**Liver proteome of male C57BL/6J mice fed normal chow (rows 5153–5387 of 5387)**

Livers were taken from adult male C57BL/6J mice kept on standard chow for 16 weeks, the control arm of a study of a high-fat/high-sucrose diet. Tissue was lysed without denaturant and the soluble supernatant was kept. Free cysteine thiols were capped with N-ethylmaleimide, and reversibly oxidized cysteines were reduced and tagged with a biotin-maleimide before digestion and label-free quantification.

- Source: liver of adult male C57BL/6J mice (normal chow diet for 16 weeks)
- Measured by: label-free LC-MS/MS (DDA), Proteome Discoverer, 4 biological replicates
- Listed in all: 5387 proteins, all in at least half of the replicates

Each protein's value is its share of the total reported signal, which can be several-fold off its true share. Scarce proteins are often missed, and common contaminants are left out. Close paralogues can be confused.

| gene name | description | amount (ppm) | seen in |
| --- | --- | --- | --- |
| Dhx8 | RNA helicase | 0.23 | 3/4 |
| Tor3a | Torsin-3A | 0.23 | 3/4 |
| Ifi27l2b | Interferon alpha-inducible protein 27-like protein 2B | 0.23 | 4/4 |
| Atl1 | Atlastin-1 | 0.23 | 4/4 |
| A0A2S0DFH6 | Anti-HIV fusion peptide monocolonal anitbody light chain vFP1.01 | 0.23 | 3/4 |
| Setd6 | N-lysine methyltransferase SETD6 | 0.22 | 2/4 |
| Hdac2 | Histone deacetylase 2 | 0.22 | 4/4 |
| Capn7 | Calpain-7 | 0.22 | 3/4 |
| Vps41 | Vacuolar protein sorting-associated protein 41 homolog | 0.22 | 4/4 |
| Sult2a3 | Sulfotransferase | 0.21 | 3/4 |
| Fer | Tyrosine-protein kinase Fer | 0.21 | 3/4 |
| Dcaf6 | DDB1- and CUL4-associated factor 6 | 0.21 | 3/4 |
| Paip2 | Ataxin-2 C-terminal domain-containing protein | 0.21 | 4/4 |
| Morf4l2 | MRG domain-containing protein | 0.21 | 2/4 |
| Vezt | Vezatin | 0.21 | 3/4 |
| Q8C306 | Ig-like domain-containing protein | 0.2 | 2/4 |
| Rnf31 | RBR-type E3 ubiquitin transferase | 0.2 | 2/4 |
| Lsm14b | Protein LSM14 homolog B | 0.2 | 2/4 |
| Taf5 | TATA-box binding protein associated factor 5 | 0.2 | 4/4 |
| Ngef | Neuronal guanine nucleotide exchange factor | 0.2 | 2/4 |
| Lrrc8d | LRRC8 pannexin-like TM region domain-containing protein | 0.2 | 2/4 |
| Ptpre | Receptor-type tyrosine-protein phosphatase | 0.2 | 4/4 |
| Gramd2b | GRAM domain containing 3 | 0.2 | 4/4 |
| Supt4h1a | Transcription elongation factor SPT4-A | 0.2 | 3/4 |
| Masp2 | Mannan-binding lectin serine protease 2 | 0.2 | 3/4 |
| Serpinb8 | Serpin B8 | 0.19 | 4/4 |
| Rab12 | RAB12, member RAS oncogene family | 0.19 | 3/4 |
| Rps29 | Small ribosomal subunit protein uS14 | 0.19 | 4/4 |
| Eya3 | Eyes absent homolog | 0.19 | 4/4 |
| Gdpgp1 | GDP-D-glucose phosphorylase 1 | 0.19 | 2/4 |
| Mrpl51 | Large ribosomal subunit protein mL51 | 0.19 | 4/4 |
| Nup107 | Nuclear pore complex protein | 0.19 | 4/4 |
| Tmcc2 | Transmembrane and coiled-coil domains protein 2 | 0.18 | 4/4 |
| Dcun1d3 | DCN1-like protein 3 | 0.18 | 4/4 |
| Pip4k2a | Phosphatidylinositol 5-phosphate 4-kinase type-2 alpha | 0.18 | 3/4 |
| Ctr9 | RNA polymerase-associated protein CTR9 homolog | 0.18 | 4/4 |
| Tmem82 | Transmembrane protein 82 | 0.18 | 4/4 |
| Phf5a | PHD finger-like domain-containing protein 5A | 0.18 | 2/4 |
| Sf3b5 | Splicing factor 3B subunit 5 | 0.18 | 4/4 |
| Abca9 | ATP-binding cassette sub-family A member 9 | 0.18 | 4/4 |
| Hdac3 | Histone deacetylase 3 | 0.18 | 2/4 |
| Igf2bp2 | Insulin-like growth factor 2 mRNA-binding protein 2 | 0.18 | 3/4 |
| Filip1l | Filamin A interacting protein 1-like | 0.17 | 4/4 |
| Trrap | Transformation/transcription domain-associated protein | 0.17 | 2/4 |
| A2N494 | Aberrantly recombined kappa chain Vk8/J1 region | 0.17 | 3/4 |
| CYTOHESIN-1 | Cytohesin-1 | 0.17 | 4/4 |
| Mettl16 | U6 small nuclear RNA (adenine-(43)-N(6))-methyltransferase | 0.17 | 4/4 |
| Mtg1 | Mitochondrial ribosome-associated GTPase 1 | 0.17 | 2/4 |
| Nup35 | Nucleoporin NUP35 | 0.17 | 2/4 |
| Coq10a | Coenzyme Q10A | 0.17 | 4/4 |
| C4bpa | C4b-binding protein | 0.17 | 4/4 |
| Nbn | Nibrin | 0.17 | 3/4 |
| Qpctl | Glutaminyl-peptide cyclotransferase-like protein | 0.17 | 2/4 |
| Myl11 | Myosin regulatory light chain 11 | 0.16 | 3/4 |
| Igkv8-19 | EP3-6 light chain variable region | 0.16 | 3/4 |
| Ighv1-47 | Immunoglobulin heavy variable 1-47 | 0.16 | 2/4 |
| Ntpcr | AAA+ ATPase domain-containing protein | 0.16 | 3/4 |
| Rbm19 | Probable RNA-binding protein 19 | 0.16 | 3/4 |
| Col1a1 | Collagen alpha-1(I) chain | 0.16 | 4/4 |
| Ebna1bp2 | Probable rRNA-processing protein EBP2 | 0.16 | 2/4 |
| Hspa2 | Heat shock-related 70 kDa protein 2 | 0.16 | 3/4 |
| Map1s | Microtubule-associated protein 1S | 0.15 | 3/4 |
| Uri1 | Unconventional prefoldin RPB5 interactor | 0.15 | 2/4 |
| Alg3 | Dol-P-Man:Man(5)GlcNAc(2)-PP-Dol alpha-1,3-mannosyltransferase | 0.15 | 3/4 |
| Armc8 | Armadillo repeat-containing protein 8 | 0.15 | 2/4 |
| Atpsckmt | ATP synthase subunit C lysine N-methyltransferase | 0.15 | 4/4 |
| Ddx27 | Probable ATP-dependent RNA helicase DDX27 | 0.15 | 3/4 |
| Edc3 | Enhancer of mRNA-decapping protein 3 | 0.15 | 3/4 |
| Pank3 | Pantothenate kinase 3 | 0.15 | 2/4 |
| Col4a2 | Collagen, type IV, alpha 2 | 0.14 | 4/4 |
| Fam25a | Protein FAM25A | 0.14 | 2/4 |
| Rapgef2 | Rap guanine nucleotide exchange factor (GEF) 2 | 0.14 | 4/4 |
| Arhgef2 | Rho guanine nucleotide exchange factor 2 | 0.14 | 4/4 |
| Lmtk2 | Serine/threonine-protein kinase LMTK2 | 0.14 | 4/4 |
| Bak1 | Bcl-2 homologous antagonist/killer | 0.14 | 2/4 |
| Sipa1 | MKIAA4074 protein | 0.14 | 3/4 |
| Snx18 | Sorting nexin | 0.13 | 3/4 |
| Shank3 | SH3 and multiple ankyrin repeat domains protein 3 | 0.13 | 4/4 |
| Ankmy2 | Ankyrin repeat and MYND domain-containing protein 2 | 0.13 | 4/4 |
| Alpl | Alkaline phosphatase | 0.13 | 2/4 |
| Clp1 | Polyribonucleotide 5'-hydroxyl-kinase Clp1 | 0.13 | 4/4 |
| Oxa1l | Membrane insertase YidC/Oxa/ALB C-terminal domain-containing protein | 0.13 | 2/4 |
| Fgr | Tyrosine-protein kinase Fgr | 0.13 | 4/4 |
| Pex2 | Peroxisome biogenesis factor 2 | 0.13 | 3/4 |
| Phf14 | PHD finger protein 14 | 0.13 | 3/4 |
| Itga6 | Itga6 protein | 0.12 | 2/4 |
| Ddx55 | ATP-dependent RNA helicase | 0.12 | 2/4 |
| Golm1 | Golgi membrane protein 1 | 0.12 | 3/4 |
| Slc25a44 | Solute carrier family 25, member 44 | 0.12 | 4/4 |
| Anapc1 | Anaphase promoting complex subunit 1 | 0.12 | 2/4 |
| mKIAA0285 | MKIAA0285 protein | 0.12 | 2/4 |
| Hbb-y | Hemoglobin subunit epsilon-Y2 | 0.12 | 3/4 |
| Mblac2 | Acyl-coenzyme A thioesterase MBLAC2 | 0.12 | 3/4 |
| Patl1 | Protein PAT1 homolog 1 | 0.12 | 3/4 |
| Semg1 | Svs2 protein | 0.12 | 2/4 |
| Nt5c3b | 7-methylguanosine phosphate-specific 5'-nucleotidase | 0.12 | 3/4 |
| Gde1 | Glycerophosphodiester phosphodiesterase 1 | 0.12 | 4/4 |
| Cdc42bpa | non-specific serine/threonine protein kinase | 0.11 | 4/4 |
| Ripor1 | Rho family-interacting cell polarization regulator 1 | 0.11 | 2/4 |
| Strbp | Spermatid perinuclear RNA-binding protein | 0.11 | 2/4 |
| Atp6v0a2 | V-type proton ATPase 116 kDa subunit a 2 | 0.11 | 2/4 |
| Tyw1 | S-adenosyl-L-methionine-dependent tRNA 4-demethylwyosine synthase TYW1 | 0.11 | 2/4 |
| Trim47 | E3 ubiquitin-protein ligase TRIM47 | 0.11 | 4/4 |
| Cd74 | H-2 class II histocompatibility antigen gamma chain | 0.11 | 3/4 |
| Cyp2d34 | Cytochrome P450 | 0.11 | 3/4 |
| Atp2c1 | Calcium-transporting ATPase | 0.11 | 3/4 |
| Tbck | TBC domain-containing protein kinase-like protein | 0.11 | 3/4 |
| Map2k6 | Protein kinase domain-containing protein | 0.11 | 3/4 |
| Plekha7 | Pleckstrin homology domain containing, family A member 7 | 0.1 | 3/4 |
| D8Ertd738e | Leydig cell tumor 10 kDa protein homolog | 0.1 | 3/4 |
| Eva1b | Protein eva-1 homolog B | 0.1 | 3/4 |
| Myo1f | Myosin IF | 0.1 | 2/4 |
| Tbcc | Tubulin-specific chaperone C | 0.1 | 4/4 |
| Stra6l | Stimulated by retinoic acid gene 6 protein-like | 0.1 | 2/4 |
| Tmem41b | Transmembrane protein 41B | 0.1 | 3/4 |
| Shb | SH2 domain-containing adapter protein B | 0.097 | 3/4 |
| Dok2 | Docking protein 2 | 0.097 | 2/4 |
| Pdk4 | Protein-serine/threonine kinase | 0.097 | 3/4 |
| Pigu | Phosphatidylinositol glycan anchor biosynthesis, class U | 0.096 | 2/4 |
| Tlk1 | Serine/threonine-protein kinase tousled-like 1 | 0.094 | 3/4 |
| Gxylt1 | Glucoside xylosyltransferase 1 | 0.094 | 2/4 |
| Dusp12 | Dual specificity protein phosphatase 12 | 0.093 | 4/4 |
| Naa12 | N-terminal amino-acid N(alpha)-acetyltransferase NatA | 0.093 | 3/4 |
| Btaf1 | TBP-associated factor 170 | 0.093 | 2/4 |
| Bud31 | Protein BUD31 homolog | 0.093 | 2/4 |
| Cdk17 | Cyclin-dependent kinase 17 | 0.092 | 3/4 |
| Cyp3a16 | Cytochrome P450 3A16 | 0.092 | 4/4 |
| Dus3l | tRNA-dihydrouridine(47) synthase | 0.091 | 3/4 |
| Pxdc1 | PX domain-containing protein 1 | 0.09 | 3/4 |
| Rif1 | Telomere-associated protein RIF1 | 0.089 | 3/4 |
| Pvalb | Parvalbumin alpha | 0.088 | 2/4 |
| Ap1s2 | AP complex subunit sigma | 0.086 | 3/4 |
| Utp18 | U3 small nucleolar RNA-associated protein 18 homolog | 0.085 | 2/4 |
| Pes1 | Pescadillo homolog | 0.084 | 2/4 |
| Ttn | Titin | 0.084 | 4/4 |
| Nrp1 | Neuropilin-1 | 0.084 | 4/4 |
| Rtp3 | Receptor transporter protein 3 | 0.082 | 4/4 |
| Aoc3 | Amine oxidase [copper-containing] 3 | 0.082 | 3/4 |
| Smarcc1 | SWI/SNF complex subunit SMARCC1 | 0.082 | 3/4 |
| Zc3h7b | Zinc finger CCCH type containing 7B | 0.082 | 2/4 |
| Cic | Protein capicua homolog | 0.08 | 3/4 |
| Dapk1 | Death-associated protein kinase 1 | 0.079 | 4/4 |
| Kalrn | Kalirin | 0.078 | 2/4 |
| Cd44 | CD44 antigen | 0.078 | 3/4 |
| Lage3 | L antigen family, member 3 | 0.077 | 3/4 |
| Dock6 | Dedicator of cytokinesis 6 | 0.075 | 4/4 |
| Inppl1 | Phosphatidylinositol 3,4,5-trisphosphate 5-phosphatase 2 | 0.075 | 3/4 |
| Ubxn7 | UBX domain-containing protein 7 | 0.075 | 3/4 |
| Sult3a1 | Amine sulfotransferase | 0.071 | 4/4 |
| Oma1 | Metalloendopeptidase OMA1, mitochondrial | 0.071 | 4/4 |
| Eno3 | Beta-enolase | 0.071 | 2/4 |
| Myl1 | EF-hand domain-containing protein | 0.069 | 4/4 |
| Myadm | Myadm protein | 0.068 | 3/4 |
| Gemin5 | Gemin5 protein | 0.067 | 2/4 |
| Sc5d | Lathosterol oxidase | 0.066 | 4/4 |
| ATP6 | ATP synthase subunit a | 0.065 | 4/4 |
| Esf1 | ESF1, nucleolar pre-rRNA processing protein, homolog (S. cerevisiae) | 0.063 | 2/4 |
| Mknk1 | MAP kinase-interacting serine/threonine kinase 1 | 0.062 | 3/4 |
| Tnnt3 | Troponin T3, skeletal, fast | 0.062 | 3/4 |
| Chrne | Cholinergic receptor, nicotinic, epsilon polypeptide | 0.061 | 3/4 |
| Nme6 | Nucleoside diphosphate kinase 6 | 0.06 | 2/4 |
| Setx | Probable helicase senataxin | 0.058 | 3/4 |
| Lrp1b | Low density lipoprotein-related protein 1B | 0.058 | 3/4 |
| Add2 | Beta-adducin | 0.058 | 2/4 |
| Lbp | Lipopolysaccharide-binding protein | 0.058 | 2/4 |
| Itgb3 | Integrin beta-3 | 0.057 | 2/4 |
| Kxd1 | KxDL motif-containing protein 1 | 0.057 | 3/4 |
| Srcap | Snf2-related CREBBP activator protein | 0.057 | 2/4 |
| Abca8a | ABC transporter A subfamily member, A8a | 0.057 | 3/4 |
| Mink1 | Misshapen-like kinase 1 (zebrafish) | 0.056 | 2/4 |
| Tmem70 | Transmembrane protein 70 | 0.055 | 2/4 |
| Ckm | Creatine kinase M-type | 0.055 | 3/4 |
| Palm | Paralemmin-1 | 0.054 | 4/4 |
| Ogn | Uncharacterized protein | 0.054 | 2/4 |
| Col6a1 | Collagen alpha-1(VI) chain | 0.054 | 2/4 |
| Uaca | Uveal autoantigen with coiled-coil domains and ankyrin repeats | 0.054 | 2/4 |
| Tmem176a | Transmembrane protein 176A | 0.053 | 3/4 |
| Wdr12 | Ribosome biogenesis protein WDR12 | 0.053 | 3/4 |
| Sting1 | Stimulator of interferon genes protein | 0.053 | 3/4 |
| Gsta5 | Glutathione S-transferase | 0.052 | 3/4 |
| Cdkn2c | Cyclin-dependent kinase 4 inhibitor C | 0.052 | 3/4 |
| Serpina11 | Serine (or cysteine) peptidase inhibitor, clade A (alpha-1 antiproteinase, antitrypsin), member 11 | 0.051 | 2/4 |
| Flt4 | Vascular endothelial growth factor receptor 3 | 0.05 | 2/4 |
| Necab1 | N-terminal EF-hand calcium-binding protein 1 | 0.049 | 2/4 |
| Tom1l1 | TOM1-like protein 1 | 0.048 | 3/4 |
| Elp4 | Elongator complex protein 4 | 0.047 | 4/4 |
| Nes | Nestin | 0.046 | 2/4 |
| Ppp4r3b | Serine/threonine-protein phosphatase 4 regulatory subunit 3B | 0.046 | 3/4 |
| Cd163 | Cd163 protein | 0.046 | 4/4 |
| Brat1 | BRCA1-associated ATM activator 1 | 0.043 | 3/4 |
| Dgat2 | Diacylglycerol O-acyltransferase 2 | 0.043 | 3/4 |
| Dhrs2 | Dehydrogenase/reductase member 2 | 0.043 | 3/4 |
| Unc119b | Protein unc-119 homolog B | 0.042 | 2/4 |
| Q9CWS5 | Globin family profile domain-containing protein | 0.041 | 3/4 |
| Cln8 | TLC domain-containing protein | 0.04 | 2/4 |
| Chmp1b2 | Charged multivesicular body protein 1B2 | 0.038 | 2/4 |
| Igkv6-15 | Immunoglobulin kappa variable 6-15 | 0.037 | 2/4 |
| Plcg2 | 1-phosphatidylinositol 4,5-bisphosphate phosphodiesterase gamma-2 | 0.035 | 3/4 |
| Dhrs13 | Dehydrogenase/reductase SDR family member 13 | 0.032 | 2/4 |
| Fra10ac1 | Protein FRA10AC1 homolog | 0.031 | 2/4 |
| Sh3bp5 | SH3 domain-binding protein 5 | 0.031 | 2/4 |
| Cpb2 | Carboxypeptidase B2 | 0.03 | 3/4 |
| Cant1 | Soluble calcium-activated nucleotidase 1 | 0.028 | 2/4 |
| Cebpb | CCAAT/enhancer-binding protein beta | 0.027 | 2/4 |
| Agpat5 | Phospholipid/glycerol acyltransferase domain-containing protein | 0.026 | 2/4 |
| Utp14a | U3 small nucleolar RNA-associated protein 14 homolog A | 0.022 | 3/4 |
| Chd8 | Chromodomain-helicase-DNA-binding protein 8 | 0.022 | 2/4 |
| Slu7 | Pre-mRNA-splicing factor SLU7 | 0.021 | 2/4 |
| Rab3ip | RAB3A interacting protein | 0.02 | 2/4 |
| Pigt | GPI transamidase component PIG-T | 0.019 | 2/4 |
| Q8C9M6 | 39S ribosomal protein L33, mitochondrial | 0.017 | 3/4 |
| Chtop | Chromatin target of PRMT1 protein | 0.016 | 2/4 |
| Tmem192 | Transmembrane protein 192 | 0.016 | 3/4 |
| Sptbn5 | Spectrin beta, non-erythrocytic 5 | 0.016 | 2/4 |
| Map2k5 | Dual specificity mitogen-activated protein kinase kinase 5 | 0.015 | 2/4 |
| Trappc13 | Trafficking protein particle complex subunit 13 | 0.014 | 2/4 |
| Hamp2 | Hepcidin antimicrobial peptide 2 | 0.013 | 2/4 |
| Fcgbpl1 | RIKEN cDNA 9530053A07 gene | 0.013 | 2/4 |
| Trappc6b | Trafficking protein particle complex subunit 6B | 0.012 | 2/4 |
| Septin6 | Septin-6 | 0.012 | 2/4 |
| St7l | Suppressor of tumorigenicity 7 protein-like | 0.011 | 2/4 |
| A2m | Alpha-2-macroglobulin-P | 0.0099 | 2/4 |
| Cers6 | Ceramide synthase 6 | 0.0098 | 2/4 |
| Wdfy2 | WD repeat and FYVE domain-containing protein 2 | 0.0092 | 2/4 |
| Chia | Acidic mammalian chitinase | 0.0088 | 2/4 |
| Rmnd5a | E3 ubiquitin-protein ligase RMND5A | 0.0081 | 2/4 |
| Nckap1l | Nck-associated protein 1-like | 0.0072 | 2/4 |
| Ddx50 | RNA helicase | 0.0065 | 2/4 |
| Dennd5a | DENN domain-containing protein 5A | 0.0061 | 2/4 |
| Nid2 | Nidogen-2 | 0.0045 | 2/4 |
| Tmem63b | Mechanosensitive cation channel TMEM63B | 0.0043 | 2/4 |
| Micall2 | MICAL-like protein 2 | 0.0038 | 2/4 |
| Zfp422 | C2H2-type domain-containing protein | 0.0031 | 2/4 |
| Sidt2 | SID1 transmembrane family member 2 | 0.0031 | 2/4 |
| Dym | Dymeclin | 0.0019 | 2/4 |